Staphylococcus aureus Accessory Sec system protein Asp1 (asp1) [Q2FUW3]

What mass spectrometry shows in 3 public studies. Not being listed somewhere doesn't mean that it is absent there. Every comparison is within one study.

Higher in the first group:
- A549 cell infection environment vs TSB medium [ciprofloxacin-sensitive Staphylococcus aureus (strain NCTC 8325 background)]: 1.9-fold (n=3)
- ciprofloxacin-resistant vs ciprofloxacin-sensitive strain, both in TSB medium [ciprofloxacin-resistant Staphylococcus aureus (strain NCTC 8325 background) vs ciprofloxacin-sensitive Staphylococcus aureus (strain NCTC 8325 background)]: 2.3-fold (n=3)

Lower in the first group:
- monensin-resistant mutant 1 vs susceptible parent strain [Staphylococcus aureus USA300 JE2 strains grown in Mueller-Hinton broth]: 1.6-fold (n=2)
- monensin-resistant mutant 2 vs susceptible parent strain [Staphylococcus aureus USA300 JE2 strains grown in Mueller-Hinton broth]: 3.5-fold (n=2)
- monensin-resistant mutant 3 vs susceptible parent strain [Staphylococcus aureus USA300 JE2 strains grown in Mueller-Hinton broth]: 3.1-fold (n=2)
- monensin-resistant mutant 4 vs susceptible parent strain [Staphylococcus aureus USA300 JE2 strains grown in Mueller-Hinton broth]: 2.9-fold (n=2)
- 3.13 µM I16 vs DMSO, stationary phase [Staphylococcus aureus NCTC 8325 cultures in stationary growth phase]: 2.8-fold (n=3)